# PREP (Prolyl endopeptidase) in Sus scrofa

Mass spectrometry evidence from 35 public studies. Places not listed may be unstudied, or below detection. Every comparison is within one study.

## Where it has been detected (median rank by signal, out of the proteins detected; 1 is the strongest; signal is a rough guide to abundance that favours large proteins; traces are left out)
- endometrium: rank 240 of 5100 (1 study)
- fermented sausage (Sus scrofa with Lactococcus lactis): rank 330 of 1900 (1 study)
- monocyte-derived macrophages: rank 100 of 170 (1 study)
- monocyte-derived macrophages (Sus scrofa with Suid alphaherpesvirus 1): rank 120 of 200 (1 study)
- anterior pituitary cells: rank 690 of 6400 (1 study)
- pancreas: rank 750 of 6500 (2 studies, 730 to 760)
- cerebral cortex: rank 680 of 4600 (1 study)
- caudate nucleus: rank 740 of 5100 (1 study)
- monocyte-derived macrophages (Sus scrofa with African swine fever virus): rank 170 of 270 (1 study)
- pancreatic ductal organoids: rank 1100 of 8300 (1 study)
- jejunum (Sus scrofa domesticus with Porcine epidemic diarrhea virus): rank 450 of 1300 (1 study)
- left atrium: rank 950 of 5200 (1 study)
- stomach pylorus: rank 780 of 3000 (1 study)
- right atrium: rank 1000 of 5200 (1 study)
- jejunum: rank 520 of 1300 (1 study)
- retina: rank 380 of 650 (1 study)
- liver: rank 920 of 3700 (2 studies, 910 to 930)
- lung lower lobe: rank 880 of 3200 (1 study)
- lung upper lobe: rank 850 of 2900 (1 study)
- ileum: rank 900 of 3300 (1 study)
- kidney: rank 910 of 3300 (1 study)
- distal colon: rank 920 of 3200 (1 study)
- peripheral blood mononuclear cells: rank 860 of 2800 (1 study)
- heart: rank 740 of 2000 (2 studies, 590 to 880)
- heart left ventricle: rank 800 of 2400 (2 studies, 750 to 860)
- right ventricle: rank 1200 of 5000 (1 study)
- skeletal muscle: rank 790 of 2100 (3 studies, 780 to 860)
- left ventricle: rank 1200 of 5000 (1 study)
- lung: rank 1200 of 4200 (2 studies, 690 to 1600)
- biceps femoris muscle: rank 540 of 910 (1 study)
- longissimus dorsi muscle: rank 1400 of 5100 (1 study)
- skeletal muscle (upper arm): rank 760 of 1600 (1 study)
- WSL cells: rank 1200 of 3600 (1 study)
- granulosa cells: rank 1200 of 3700 (2 studies, 1100 to 1300)
- artery: rank 900 of 2100 (1 study)
- duodenum: rank 1200 of 3500 (1 study)
- adenohypophysis: rank 1000 of 2600 (1 study)
- proximal colon: rank 1200 of 3500 (1 study)
- IPEC-J2 cells (Sus scrofa with Salmonella enterica): rank 920 of 2100 (1 study)
- triceps brachii muscle: rank 630 of 950 (1 study)
- airway leukocytes: rank 1000 of 2400 (1 study)
- skeletal muscle (thigh): rank 880 of 1700 (1 study)
- vocal fold: rank 850 of 1600 (1 study)
- IPEC-J2 cells: rank 1000 of 2000 (1 study)
- breast: rank 1000 of 2200 (1 study)
- lung: rank 1500 of 4600 (1 study)
- muscle satellite cells: rank 1300 of 2700 (1 study)
- jejunum: rank 1500 of 3500 (1 study)
- liver: rank 1000 of 1500 (1 study)
- cecum: rank 1800 of 3500 (1 study)

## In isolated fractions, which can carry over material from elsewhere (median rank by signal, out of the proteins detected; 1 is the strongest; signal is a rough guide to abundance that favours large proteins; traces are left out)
- breast, decellularized extracellular matrix: rank 140 of 1300 (1 study)

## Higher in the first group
- longissimus dorsi muscle of large-body Lijiang pigs | 6 months vs 0 months old, large-body Lijiang pigs | 1.6× (n=3)
- longissimus dorsi muscle of small-body Lijiang pigs | 6 months vs 0 months old, small-body Lijiang pigs | 2× (n=3)